## LOC100136385 (Hyperosmotic glycine rich protein) in Salmo salar

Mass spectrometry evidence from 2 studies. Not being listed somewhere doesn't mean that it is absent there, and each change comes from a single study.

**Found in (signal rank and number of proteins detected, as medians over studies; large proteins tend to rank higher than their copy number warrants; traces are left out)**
• skin mucus	rank 39 of 860 (1 study)
• pituitary gland	rank 1700 of 9400 (1 study)
• cerebellum	rank 1900 of 9300 (1 study)
• telencephalon	rank 2100 of 9700 (1 study)
• optic tectum	rank 2500 of 9400 (1 study)
• medulla oblongata	rank 3300 of 9100 (1 study)